**Srcin1 SRC kinase signaling inhibitor 1 in Rattus norvegicus**

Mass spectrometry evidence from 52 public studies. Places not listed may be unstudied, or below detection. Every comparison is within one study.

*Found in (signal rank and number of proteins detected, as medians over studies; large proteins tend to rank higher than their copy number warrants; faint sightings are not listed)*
visual cortex: no. 38 of 1900 (1 study)
lateral septum: no. 96 of 3800 (1 study)
medial prefrontal cortex: no. 110 of 4500 (1 study)
hippocampus: no. 240 of 4200 (10 studies, middle half 190 to 530)
medial amygdala: no. 340 of 4500 (1 study)
neocortex: no. 310 of 3300 (1 study)
frontal cortex: no. 440 of 5800 (2 studies, 160 to 720)
cerebellum molecular layer: no. 460 of 5100 (1 study)
nucleus accumbens: no. 610 of 5900 (2 studies, 300 to 920)
neurointermediate lobe of pituitary: no. 790 of 7400 (2 studies, 770 to 820)
cerebellar white matter: no. 680 of 4900 (1 study)
brain: no. 590 of 3200 (9 studies, middle half 380 to 840)
cerebral cortex: no. 660 of 3900 (1 study)
spinal cord: no. 790 of 5500 (4 studies, 420 to 1500)
cortical neurons: no. 750 of 3300 (2 studies, 560 to 950)
trigeminal ganglion: no. 1200 of 4800 (1 study)
oligodendrocyte precursor cells: no. 1400 of 3400 (1 study)
kidney: no. 3300 of 7600 (2 studies, 1200 to 5400)
testis: no. 3700 of 5600 (1 study)
kidney tubules: no. 4000 of 5900 (1 study)
INS-1E cells: no. 6300 of 10000 (1 study)

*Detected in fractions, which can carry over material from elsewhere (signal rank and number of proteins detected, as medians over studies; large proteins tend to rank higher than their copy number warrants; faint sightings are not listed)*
forebrain, postsynaptic density lattice: no. 15 of 360 (1 study)
cultured neurons, membranes: no. 50 of 2300 (1 study)
frontal cortex, synaptosomes: no. 120 of 6700 (1 study)
hippocampus, synaptoneurosomes: no. 140 of 3800 (1 study)
prefrontal cortex, synaptosomes: no. 100 of 1800 (1 study)
hippocampus, synaptosomes: no. 170 of 2100 (1 study)
striatum, membranes: no. 370 of 2400 (1 study)
spermatids, manchette: no. 340 of 1700 (1 study)
brain, synaptic vesicles: no. 790 of 3200 (1 study)
INS-1E cells, nucleus: no. 1900 of 9300 (1 study)

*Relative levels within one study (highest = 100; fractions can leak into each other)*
brain 100, testis 5, kidney 3
fractions of INS-1E cells: nucleus 100, whole 9, membranes 6, cytoplasm 5

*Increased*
6 days of differentiation vs undifferentiated, in primary oligodendrocyte precursor cells from neonatal rat cortex, differentiated in culture: 2× (n=2)

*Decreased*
MCAO with 7 days reperfusion vs sham, in right cerebral cortex of adult rats: 1.5× (n=4)
thapsigargin 200 nM (24 h) vs untreated, in rat INS-1E insulinoma cells: 1.4× (n=2)

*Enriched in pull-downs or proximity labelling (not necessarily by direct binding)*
wild-type 14-3-3 pull-down vs K49E mutant 14-3-3 pull-down, both with vehicle, in GST-14-3-3 epsilon pull-downs from cortical neuron lysate of embryonic rats: 23× (n=3)

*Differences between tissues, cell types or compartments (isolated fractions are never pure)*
synaptic vesicle fraction vs synaptosome fraction, in Rattus norvegicus brain: 3.2× lower (n=3)
brain vs liver, in Rattus norvegicus: quantified only in brain (n=3)
nucleus vs total lysate, in Rattus norvegicus INS-1E cells: 10× higher (n=3)
liver vs brain, in Rattus norvegicus: quantified only in brain (n=8, technical repeats)